Title: Endosome-lysosome associated apoptosis and autophagy regulator 1 (Elapor1), Rattus norvegicus [F1MAB2]

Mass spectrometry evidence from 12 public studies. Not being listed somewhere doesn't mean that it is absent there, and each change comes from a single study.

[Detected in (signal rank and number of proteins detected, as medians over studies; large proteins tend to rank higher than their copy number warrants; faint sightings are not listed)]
neurointermediate lobe of pituitary: no. 640 of 7000 (1 study)
submandibular gland: no. 920 of 4700 (1 study)
INS-1E cells: no. 1500 of 6300 (2 studies, 1400 to 1500)
prostate: no. 1400 of 3900 (1 study)
INS-1 cells: no. 1700 of 5000 (1 study)
lung: no. 3500 of 7600 (2 studies, 3300 to 3700)
frontal cortex: no. 4200 of 6700 (1 study)
testis: no. 3900 of 5600 (1 study)
hippocampus: no. 5200 of 8900 (2 studies, 5100 to 5300)

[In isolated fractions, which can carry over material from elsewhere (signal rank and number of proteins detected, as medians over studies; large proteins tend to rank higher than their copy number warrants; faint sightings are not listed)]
INS-1E cells, membranes: no. 650 of 9300 (1 study)
INS-1E cells, nucleus: no. 2200 of 9300 (1 study)

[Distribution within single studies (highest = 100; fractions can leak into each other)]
fractions of INS-1E cells: membranes 100, whole 40, nucleus 19, cytoplasm 4

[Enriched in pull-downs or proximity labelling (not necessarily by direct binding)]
streptavidin pull-downs of pacSph-labelled sphingolipid-protein complexes from Sgpl1-knockout rat Ins1E cells; UV crosslinking vs no UV, after pacSph labelling: 5.7× (n=4, technical repeats)

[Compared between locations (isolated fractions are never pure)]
Rattus norvegicus INS-1E cells; cytoplasm vs total lysate: 11× lower (n=3)
Rattus norvegicus INS-1E cells; membrane fraction vs total lysate: 2× higher (n=3)
Rattus norvegicus INS-1E cells; nucleus vs total lysate: 1.8× lower (n=3)